# FZD4 (Frizzled-4), Homo sapiens [Q9ULV1]

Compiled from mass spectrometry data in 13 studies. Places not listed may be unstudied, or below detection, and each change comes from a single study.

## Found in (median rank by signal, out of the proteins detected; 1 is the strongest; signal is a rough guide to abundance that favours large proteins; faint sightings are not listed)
urine; #350 of 1100 (7 studies, 64 to 730)
kidney endothelial cells; #5900 of 8500 (1 study)
lung endothelial cells; #5900 of 8500 (1 study)

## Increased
1% O2 vs 20% O2 for 7 days [primary human coronary artery endothelial cells cultured for 7 days]: quantified only in 1% O2 (n=5)
10 mM FAC vs untreated [human Huh7 hepatoma cells]: 1.5× (n=4)
day 4 of differentiation vs day 0 iPSCs [human Ff-I01 iPSCs differentiated into hepatocyte-like cells in 2D culture]: 3.4× (n=2)
day 7 of differentiation vs day 0 iPSCs [human Ff-I01 iPSCs differentiated into hepatocyte-like cells in 2D culture]: 7× (n=3)
day 9 of differentiation vs day 0 iPSCs [human Ff-I01 iPSCs differentiated into hepatocyte-like cells in 2D culture]: 12× (n=3)
day 11 of differentiation vs day 0 iPSCs [human Ff-I01 iPSCs differentiated into hepatocyte-like cells in 2D culture]: 11× (n=3); this study has 3 more such comparisons
rosiglitazone vs DMSO (4 days) [in vitro differentiated human SGBS adipocytes]: 2.2× (n=4)
10 µM TBBPS vs DMSO (4 days) [in vitro differentiated human SGBS adipocytes]: 3.1× (n=4)
10 µM TCBPS vs DMSO (4 days) [in vitro differentiated human SGBS adipocytes]: 1.9× (n=4)
rosiglitazone vs DMSO (8 days) [in vitro differentiated human SGBS adipocytes]: 2.3× (n=3); this study has 2 more such comparisons

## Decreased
10 µM TCBPA vs DMSO (8 days) [in vitro differentiated human SGBS adipocytes]: 1.7× (n=4)
CKD stage 5 vs CKD stage 1 [urine of adult people]: 3.4× (n=9)

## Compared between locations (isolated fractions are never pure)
immortalized HCMEC/D3 cells vs primary HBMVEC [Homo sapiens]: 17× lower (n=3)